Sus scrofa Cohesin subunit SA (STAG1) [A0A5G2R592]

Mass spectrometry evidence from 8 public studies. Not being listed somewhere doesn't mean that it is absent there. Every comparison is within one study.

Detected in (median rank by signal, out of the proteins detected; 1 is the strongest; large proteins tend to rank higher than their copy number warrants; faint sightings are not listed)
granulosa cells | rank 2000 of 3700 (2 studies, 1500 to 2500)
pituitary gland | rank 3000 of 6400 (1 study)
endometrium | rank 2700 of 5100 (1 study)
pancreas | rank 3500 of 6500 (2 studies, 3200 to 3900)
lung | rank 3500 of 6100 (1 study)
pancreatic ductal organoids | rank 4300 of 8300 (1 study)